== Proteome response of Staphylococcus aureus USA300 JE2 to 6 µM of the alkyl guanidinium antibiotic L15 (rows 1–220 of 883) ==

Staphylococcus aureus USA300 Lac (JE2) cultures were treated for 5 hours with 6 µM L15 or with DMSO, and whole-cell proteomes were compared. L15 is a synthetic alkyl guanidinium compound that kills S. aureus, with a minimum inhibitory concentration of about 1.5 µM. At high concentrations it disturbs the cell membrane. It also binds and overactivates the essential signal peptidase SpsB.

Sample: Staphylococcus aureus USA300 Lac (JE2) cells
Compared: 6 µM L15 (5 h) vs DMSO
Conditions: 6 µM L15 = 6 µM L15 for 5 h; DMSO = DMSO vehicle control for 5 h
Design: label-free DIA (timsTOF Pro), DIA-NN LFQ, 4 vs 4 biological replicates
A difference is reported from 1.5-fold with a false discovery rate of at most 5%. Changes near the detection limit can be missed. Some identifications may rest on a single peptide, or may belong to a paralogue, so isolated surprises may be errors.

Of 1923 proteins tested, 417 were higher and 466 lower in “6 µM L15” than in “DMSO”.

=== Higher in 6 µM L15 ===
symbol	accession	protein	fold	consistent replicates
pstS	Q2FH48	Phosphate-binding protein PstS	150-fold	4/4
phoU	A0A0H2XIK6	Phosphate-specific transport system accessory protein PhoU	52-fold	4/4
pstB	Q2FH51	Phosphate import ATP-binding protein PstB	43-fold	4/4
SAUSA300_2269	A0A0H2XF08	Uncharacterized protein	14-fold	4/4
fadE	A0A0H2XJY2	Putative long chain fatty acid-CoA ligase VraA	13-fold	4/4
SAUSA300_0086	A0A0H2XG96	Uncharacterized protein	13-fold	4/4
SAUSA300_1937	A0A0H2XHS0	Phi77 ORF045-like protein	13-fold	4/4
SAUSA300_0085	A0A0H2XIQ9	Uncharacterized protein	12-fold	4/4
clpB	A0A0H2XFR7	Chaperone protein ClpB	12-fold	4/4
betB	A0A0H2XH11	Glycine betaine aldehyde dehydrogenase	11-fold	4/4
SAUSA300_0622	A0A0H2XF59	Putative membrane protein	11-fold	4/4
SAUSA300_0229	A0A0H2XGT7	Putative acyl-CoA transferase FadX	11-fold	4/4
SAUSA300_0508	A0A0H2XEU5	Excinuclease ABC subunit B	10-fold	4/4
SAUSA300_1606	A0A0H2XGA4	DUF4930 family protein	10-fold	4/4
mcsB	Q2FJB6	Protein-arginine kinase	9.6-fold	4/4
vraR	A0A0H2XGC9	DNA-binding response regulator	9.3-fold	4/4
SAUSA300_1962	A0A0H2XGG0	PhiPVL ORF39-like protein	9.3-fold	4/4
SAUSA300_1938	A0A0H2XEL4	Phi77 ORF006-like protein, putative capsid protein	9.2-fold	4/4
SAUSA300_1932	A0A0H2XK44	Conserved hypothetical phage protein	8.9-fold	4/4
SAUSA300_1867	A0A0H2XHE4	Cell wall-active antibiotics response LiaF-like C-terminal domain-containing protein	8.8-fold	4/4
clpC	Q2FJB5	ATP-dependent Clp protease ATP-binding subunit ClpC	8.7-fold	4/4
vraS	A0A0H2XJC3	Sensor protein VraS	8.3-fold	4/4
SAUSA300_1968	A0A0H2XIZ5	Putative phage transcriptional regulator	7.9-fold	4/4
SAUSA300_1966	A0A0H2XFK3	Phi77 ORF014-like protein, phage anti-repressor protein	7.8-fold	4/4
bioA	A0A0H2XG49	Adenosylmethionine-8-amino-7-oxononanoate aminotransferase	7.7-fold	4/4
SAUSA300_0807	A0A0H2XH41	Pathogenicity island protein	7.6-fold	4/4
ribD	A0A0H2XHA4	Riboflavin biosynthesis protein RibD	7.5-fold	4/4
SAUSA300_0180	A0A0H2XJX7	Integral membrane protein LmrP	7.1-fold	3/3
SAUSA300_1934	A0A0H2XDH5	Phi77 ORF020-like protein, phage major tail protein	7-fold	4/4
SAUSA300_1961	A0A0H2XI78	PhiPVL ORF41-like protein	7-fold	4/4
SAUSA300_2378	A0A0H2XIB2	Uncharacterized protein	6.9-fold	4/4
fadD	A0A0H2XHZ4	Acyl-CoA dehydrogenase FadD	6.8-fold	4/4
arcB	A0A0H2XIV7	Ornithine carbamoyltransferase	6.8-fold	4/4
SAUSA300_1950	A0A0H2XIJ7	Conserved hypothetical phage protein	6.8-fold	4/4
SAUSA300_2310	Q2FED3	Uncharacterized HTH-type transcriptional regulator SAUSA300_2310	6.6-fold	4/4
clfB	A0A0H2XHK2	Clumping factor B	6.5-fold	4/4
SAUSA300_0226	A0A0H2XFB6	3-hydroxyacyl-CoA dehydrogenase	6.3-fold	4/4
ctsR	Q2FJB8	Transcriptional regulator CtsR	6.2-fold	4/4
SAUSA300_0443	A0A0H2XGH7	YibE/F-like protein	6.1-fold	4/4
fdhD	Q2FEL2	Sulfur carrier protein FdhD	5.9-fold	4/4
lytM	A0A0H2XF37	Lysostaphin	5.8-fold	4/4
SAUSA300_1960	A0A0H2XGX3	Putative phage-related DNA recombination protein	5.7-fold	4/4
SAUSA300_0639	A0A0H2XIM3	Uncharacterized protein	5.7-fold	4/4
SAUSA300_0145	A0A0H2XKE4	Phosphonate ABC transporter, phosphonate-binding protein	5.5-fold	4/4
SAUSA300_0259	A0A0H2XE58	PTS system, IIA component	5.4-fold	4/4
dnaJ	Q2FGE4	Chaperone protein DnaJ	5.3-fold	4/4
SAUSA300_0225	A0A0H2XKL6	Probable acetyl-CoA acyltransferase	5.2-fold	4/4
ribE	A0A0H2XJ08	Riboflavin synthase, alpha subunit	5.1-fold	4/4
ribH	Q2FFX3	6,7-dimethyl-8-ribityllumazine synthase	5-fold	4/4
SAUSA300_0883	A0A0H2XIW0	Putative surface protein	5-fold	4/4
bioB	Q2FE72	Biotin synthase	5-fold	4/4
arcA	A0A0H2XJ80	Arginine deiminase	5-fold	4/4
SAUSA300_1926	A0A0H2XFY0	Phi77 ORF044-like protein	4.9-fold	4/4
grpE	Q2FGE2	Protein GrpE	4.9-fold	4/4
SAUSA300_2401	A0A0H2XJD8	Putative mRNA interferase YoeB	4.9-fold	4/4
SAUSA300_0432	A0A0H2XK25	Transporter	4.8-fold	4/4
SAUSA300_2148	A0A0H2XJ93	Alpha/beta hydrolase	4.8-fold	4/4
bglA	A0A0H2XH86	6-phospho-beta-glucosidase	4.6-fold	4/4
mgt	Q2FFM1	Monofunctional glycosyltransferase	4.5-fold	4/4
dnaK	Q2FGE3	Chaperone protein DnaK	4.5-fold	4/4
SAUSA300_2631	A0A0H2XIG4	Putative N-acetyltransferase	4.4-fold	4/4
clpP	Q2FIM5	ATP-dependent Clp protease proteolytic subunit	4.4-fold	4/4
groEL	Q2FF95	Chaperonin GroEL	4.3-fold	4/4
SAUSA300_1890	A0A0H2XEH7	Staphopain A	4.2-fold	4/4
SAUSA300_2147	A0A0H2XIR0	Alcohol dehydrogenase, zinc-containing	4.2-fold	4/4
SAUSA300_1298	A0A0H2XH84	Putative XpaC protein	4.2-fold	4/4
SAUSA300_1236	A0A0H2XEI1	CAP domain-containing protein	4.2-fold	4/4
SAUSA300_2581	A0A0H2XF70	Putative surface anchored protein	4.1-fold	4/4
SAUSA300_0482	A0A0H2XI36	Polysaccharide biosynthesis protein	4.1-fold	4/4
sceD	Q2FF31	Probable transglycosylase SceD	4.1-fold	4/4
seq	A0A0H2XFV8	Staphylococcal enterotoxin Q	4.1-fold	4/4
groES	Q2FF94	Co-chaperonin GroES	4.1-fold	4/4
SAUSA300_0484	A0A0H2XIW6	S4 domain-containing protein	4-fold	4/4
SAUSA300_1351	A0A0H2XI83	Zinc metallopeptidase	4-fold	4/4
SAUSA300_1958	A0A0H2XJY5	Single-stranded DNA-binding protein	4-fold	4/4
SAUSA300_0207	A0A0H2XGS4	Lysostaphin	4-fold	4/4
SAUSA300_0079	A0A0H2XFS1	Putative lipoprotein	3.9-fold	4/4
sbnC	A0A0H2XF13	Siderophore biosynthesis protein, IucC family	3.8-fold	4/4
SAUSA300_0107	A0A0H2XDU2	Na/Pi cotransporter family protein	3.8-fold	4/4
SAUSA300_2458	A0A0H2XH36	Glyoxylase family protein	3.8-fold	4/4
SAUSA300_1259	A0A0H2XF33	ImpB/MucB/SamB family protein	3.8-fold	4/4
SAUSA300_1964	A0A0H2XJ00	Conserved hypothetical phage protein	3.8-fold	4/4
sak	A0A0H2XFS8	Staphylokinase	3.8-fold	4/4
SAUSA300_2579	A0A0H2XI01	N-acetylmuramoyl-L-alanine amidase domain protein	3.7-fold	4/4
betA	Q2FDP9	Oxygen-dependent choline dehydrogenase	3.7-fold	4/4
hrcA	Q2FGE1	Heat-inducible transcription repressor HrcA	3.6-fold	4/4
isdC	Q2FHV0	Iron-regulated surface determinant protein C	3.6-fold	4/4
spxA	A0A0H2XFF6	Global transcriptional regulator Spx	3.5-fold	4/4
acyP	Q2FH34	Acylphosphatase	3.5-fold	4/4
SAUSA300_0953	A0A0H2XDQ3	Putative membrane protein	3.5-fold	4/4
SAUSA300_0809	A0A0H2XIZ8	Putative DNA primase	3.5-fold	4/4
spsA	A0A0H2XHY0	Signal peptidase I	3.5-fold	4/4
clfA	A0A0H2XG16	Clumping factor A	3.4-fold	4/4
SAUSA300_0958	A0A0H2XFZ6	Transcriptional regulator	3.4-fold	4/4
SAUSA300_2259	A0A0H2XHQ0	Putative transcriptional regulator	3.3-fold	4/4
sdrE	Q2FJ77	Serine-aspartate repeat-containing protein E	3.3-fold	4/4
SAUSA300_1691	A0A0H2XJ82	Glutamyl-aminopeptidase	3.3-fold	4/4
SAUSA300_2389	A0A0H2XH56	Putative drug transporter	3.3-fold	4/4
sdrC	Q2FJ79	Serine-aspartate repeat-containing protein C	3.1-fold	4/4
hisH	A0A0H2XKG0	Imidazole glycerol phosphate synthase subunit HisH	3.1-fold	4/4

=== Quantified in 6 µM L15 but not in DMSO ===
gene	accession	description	replicates detected
pstA	A0A0H2XHC1	Phosphate transport system permease protein PstA	4/4
SAUSA300_1877	A0A0H2XGZ1	Permease	4/4
SAUSA300_1868	A0A0H2XIG8	Staphylococcal protein	4/4
phnC	Q2FKB7	Phosphonates import ATP-binding protein PhnC	4/4
SAUSA300_2493	A0A0H2XFB1	Uncharacterized protein	4/4
pstC	A0A0H2XFU1	Phosphate transport system permease protein	4/4
SAUSA300_1608	Q2FG75	UPF0758 protein SAUSA300_1608	4/4
SAUSA300_0071	A0A0H2XHT9	ISSep1-like transposase	4/4

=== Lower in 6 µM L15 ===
gene	accession	name	fold	consistent replicates
SAUSA300_0331	A0A0H2XHI0	Uncharacterized protein	34-fold	4/4
pflA	Q2FK43	Pyruvate formate-lyase-activating enzyme	26-fold	4/4
nirD	A0A0H2XI54	Nitrite reductase	23-fold	3/3
hrtB	Q2FED6	Putative hemin transport system permease protein HrtB	23-fold	4/4
SAUSA300_1582	Q2FGA1	UPF0337 protein SAUSA300_1582	20-fold	4/4
SAUSA300_0982	A0A0H2XEX3	DUF697 domain-containing protein	19-fold	4/4
SAUSA300_1698	A0A0H2XFG6	YtxH domain-containing protein	16-fold	4/4
SAUSA300_0373	A0A0H2XH76	Uncharacterized protein	13-fold	4/4
SAUSA300_2503	A0A0H2XHF6	Secretory antigen SsaA	13-fold	4/4
mtlA	A0A0H2XGP6	Mannitol-specific phosphotransferase enzyme IIA component	12-fold	4/4
SAUSA300_2639	A0A0H2XH55	Cold shock protein CspA	12-fold	4/4
SAUSA300_2398	A0A0H2XJF7	Putative membrane protein	12-fold	4/4
SAUSA300_0172	A0A0H2XGJ8	Uncharacterized protein	11-fold	4/4
SAUSA300_1863	A0A0H2XI52	YtxH domain-containing protein	11-fold	4/4
hrtA	Q2FED7	Putative hemin import ATP-binding protein HrtA	11-fold	4/4
SAUSA300_1312	A0A0H2XFM8	Acetyltransferase, GNAT family	11-fold	4/4
nirB	A0A0H2XHU0	Nitrite reductase	10-fold	4/4
SAUSA300_2258	Q2FEI5	Putative formate dehydrogenase SAUSA300_2258	9.1-fold	4/4
SAUSA300_2132	Q2FEV9	UPF0457 protein SAUSA300_2132	9.1-fold	4/4
queG	A0A0H2XFV6	Epoxyqueuosine reductase	8.9-fold	4/4
SAUSA300_1864	A0A0H2XEN6	Putative membrane protein	8.6-fold	4/4
SAUSA300_2399	A0A0H2XE61	ABC transporter, ATP-binding protein	8.4-fold	4/4
SAUSA300_0564	A0A0H2XED8	YwdI family protein	8.2-fold	4/4
glnR	A0A0H2XEP9	Glutamine synthetase repressor	8-fold	3/3
SAUSA300_1665	A0A0H2XIX0	Uncharacterized protein	7.9-fold	4/4
SAUSA300_2257	A0A0H2XKB1	DUF1641 domain-containing protein	7.8-fold	4/4
sepF	Q2FHP8	Cell division protein SepF	7.6-fold	4/4
SAUSA300_0604	A0A0H2XGC7	Hydrolase, alpha/beta hydrolase fold family	6.8-fold	4/4
SAUSA300_0692	A0A0H2XK77	DoxX family protein	6.7-fold	2/2
SAUSA300_2464	A0A0H2XJY0	Hydrolase, haloacid dehalogenase-like family	6-fold	4/4
SAUSA300_2106	A0A0H2XI57	Mannitol-specific phosphotransferase enzyme IIA component	5.9-fold	4/4
SAUSA300_0979	A0A0H2XFS6	Thiamine ABC transporter permease	5.8-fold	4/4
SAUSA300_0664	A0A0H2XK60	Uncharacterized protein	5.8-fold	4/4
isaB	Q2FDM1	Immunodominant staphylococcal antigen B	5.5-fold	4/4
SAUSA300_0777	A0A0H2XII8	Cold shock protein CspA	5.4-fold	4/4
SAUSA300_1856	A0A0H2XHR8	DJ-1/PfpI domain-containing protein	5.3-fold	4/4
SAUSA300_1998	A0A0H2XFA1	Putative membrane protein	5.3-fold	2/2
SAUSA300_0825	Q2FIF3	Probable nitronate monooxygenase	5.3-fold	4/4
SAUSA300_0783	A0A0H2XI45	Phosphoglycerate mutase family protein	5.3-fold	4/4
SAUSA300_1581	A0A0H2XG02	Uncharacterized protein	5.3-fold	4/4
SAUSA300_2042	A0A0H2XJI4	HMA domain-containing protein	5.2-fold	4/4
cvfC	Q2FH09	Conserved virulence factor C	5.2-fold	4/4
SAUSA300_0997	Q2FHY3	UPF0223 protein SAUSA300_0997	5.2-fold	4/4
SAUSA300_2576	A0A0H2XII5	Mannitol-specific phosphotransferase enzyme IIA component	5.1-fold	4/4
SAUSA300_0200	A0A0H2XI71	Peptide ABC transporter, ATP-binding protein	5.1-fold	4/4
SAUSA300_1797	A0A0H2XKH0	Uncharacterized protein	5-fold	4/4
narJ	A0A0H2XJ07	Respiratory nitrate reductase, delta subunit	5-fold	3/3
SAUSA300_0668	A0A0H2XG53	Uncharacterized protein	4.7-fold	4/4
SAUSA300_0985	A0A0H2XEN4	Glutaredoxin domain-containing protein	4.6-fold	4/4
SAUSA300_2344	A0A0H2XH60	Uroporphyrinogen-III C-methyltransferase	4.4-fold	4/4
SAUSA300_0330	A0A0H2XGD3	Putative transport protein SgaT	4.4-fold	4/4
panD	Q2FDR2	Aspartate 1-decarboxylase	4.4-fold	4/4
nreB	Q2FEA5	Oxygen sensor histidine kinase NreB	4.4-fold	4/4
SAUSA300_0266	A0A0H2XIJ2	Uncharacterized protein	4.3-fold	4/4
pyrP	A0A0H2XFJ8	Uracil permease	4.3-fold	4/4
SAUSA300_0677	A0A0H2XJF9	Putative deoxyribodipyrimidine photolyase	4.2-fold	4/4
SAUSA300_1858	A0A0H2XH15	Radical SAM core domain-containing protein	4.1-fold	4/4
SAUSA300_0651	A0A0H2XHA3	CHAP domain family	4.1-fold	4/4
crtN	Q2FDU6	4,4'-diapophytoene desaturase (4,4'-diaponeurosporene-forming)	4-fold	4/4
rsbV	A0A0H2XG98	Anti-sigma factor antagonist	4-fold	4/4
queH	A0A0H2XIP6	Epoxyqueuosine reductase QueH	3.9-fold	4/4
atl	A0A0H2XIJ3	Bifunctional autolysin	3.9-fold	4/4
SAUSA300_0230	A0A0H2XIH0	Putative membrane protein	3.9-fold	4/4
SAUSA300_0421	A0A0H2XHM9	Cytosolic protein	3.9-fold	3/3
prmC	A0A0H2XDT8	Release factor glutamine methyltransferase	3.9-fold	4/4
glvC	A0A0H2XDH0	PTS system, arbutin-like IIBC component	3.8-fold	4/4
SAUSA300_0786	Q2FIJ2	Organic hydroperoxide resistance protein-like	3.8-fold	4/4
SAUSA300_0311	A0A0H2XHP2	PfkB family carbohydrate kinase	3.8-fold	4/4
SAUSA300_2593	A0A0H2XEM0	Flavin reductase like domain-containing protein	3.8-fold	4/4
SAUSA300_2575	A0A0H2XI14	Mannitol-specific phosphotransferase enzyme IIA component	3.8-fold	4/4
SAUSA300_2275	A0A0H2XK08	Oxidoreductase, short chain dehydrogenase/reductase family	3.7-fold	4/4
SAUSA300_0816	Q2FIG2	UPF0337 protein SAUSA300_0816	3.7-fold	4/4
SAUSA300_2449	A0A0H2XF25	Putative transporter	3.7-fold	4/4
SAUSA300_1788	A0A0H2XJW7	YtxH domain-containing protein	3.7-fold	4/4
purQ	Q2FI10	Phosphoribosylformylglycinamidine synthase subunit PurQ	3.7-fold	4/4
SAUSA300_1396	A0A0H2XGI2	PhiSLT ORF151-like protein, major tail protein	3.6-fold	3/3
SAUSA300_0785	A0A0H2XEG8	Acetyltransferase, GNAT family	3.6-fold	4/4
SAUSA300_0372	A0A0H2XH82	Putative lipoprotein	3.6-fold	4/4
nfrA	Q2FJN3	NADPH-dependent oxidoreductase	3.6-fold	4/4
crtP	Q2FDU3	4,4'-diaponeurosporene oxygenase	3.5-fold	4/4
rlmN	Q2FHM0	Probable dual-specificity RNA methyltransferase RlmN	3.5-fold	4/4
SAUSA300_2093	A0A0H2XHE0	DUF393 domain-containing protein	3.5-fold	4/4
SAUSA300_0329	A0A0H2XG46	Putative oxidoreductase	3.5-fold	4/4
SAUSA300_2557	A0A0H2XI53	Putative hemin import ATP-binding protein HrtA	3.5-fold	4/4
SAUSA300_0208	A0A0H2XK78	Putative maltose ABC transporter, ATP-binding protein	3.4-fold	4/4
SAUSA300_1965	A0A0H2XJK3	Conserved hypothetical phage protein	3.4-fold	4/4
SAUSA300_0779	A0A0H2XE07	Phage protein	3.4-fold	4/4
manA	A0A0H2XE87	Mannose-6-phosphate isomerase	3.4-fold	4/4
vga	A0A0H2XGI4	ABC transporter, ATP-binding protein	3.4-fold	4/4
mutY	A0A0H2XH44	Adenine DNA glycosylase	3.4-fold	4/4
SAUSA300_0753	Q2FIM4	Epimerase family protein SAUSA300_0753	3.4-fold	4/4
sle1	Q2FJH7	N-acetylmuramoyl-L-alanine amidase sle1	3.3-fold	4/4
SAUSA300_2517	A0A0H2XGH4	Amidohydrolase family protein	3.3-fold	4/4
SAUSA300_0382	A0A0H2XGF4	Sodium:dicarboxylate symporter family protein	3.3-fold	4/4
SAUSA300_0177	A0A0H2XHB0	Acyl-CoA dehydrogenase	3.3-fold	4/4
SAUSA300_0638	A0A0H2XIP0	Phosphoenolpyruvate--glycerone phosphotransferase	3.3-fold	4/4
SAUSA300_0978	A0A0H2XIJ9	ABC transporter, ATP-binding protein	3.2-fold	4/4
sdcS	Q2FFH9	Sodium-dependent dicarboxylate transporter SdcS	3.2-fold	4/4
lipA	Q2FIE9	Lipoyl synthase	3.2-fold	4/4
narI	A0A0H2XDS6	Respiratory nitrate reductase, gamma subunit	3.2-fold	4/4

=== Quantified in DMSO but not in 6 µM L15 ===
gene	accession	description	replicates detected
SAUSA300_2629	A0A0H2XEZ4	DNA-binding protein	4/4
SAUSA300_2415	A0A0H2XIA0	Genomic island nu Sa alpha2	4/4
SAUSA300_0072	A0A0H2XG45	Methyltransferase	4/4
scn	Q2FFF8	Staphylococcal complement inhibitor	4/4
SAUSA300_1997	A0A0H2XHK7	UPF0033 domain-containing protein	4/4
SAUSA300_0662	A0A0H2XFP8	Acetyltransferase, GNAT family	4/4
SAUSA300_2523	A0A0H2XET7	Uncharacterized protein	4/4
SAUSA300_1271	A0A0H2XIP8	Hydrolase-related protein	4/4
SAUSA300_1977	A0A0H2XJ81	Class I SAM-dependent methyltransferase	4/4
SAUSA300_2524	A0A0H2XI56	TIGR04197 family type VII secretion effector	4/4
SAUSA300_1309	A0A0H2XGB7	Putative transposase	4/4
SAUSA300_2409	A0A0H2XJ16	Oligopeptide ABC transporter, permease protein	4/4

The phosphate-specific transport system rises most strongly with treatment, including PstS, PstB and PhoU. The cell-wall stress two-component system VraSR, the Clp chaperones ClpB and ClpC, and McsB also go up, as do many prophage proteins. Nitrite reductase subunits, pyruvate formate-lyase-activating enzyme and the HrtAB hemin transporter fall. The dose is about four times the inhibitory concentration, so part of this response may reflect general damage and not a single target.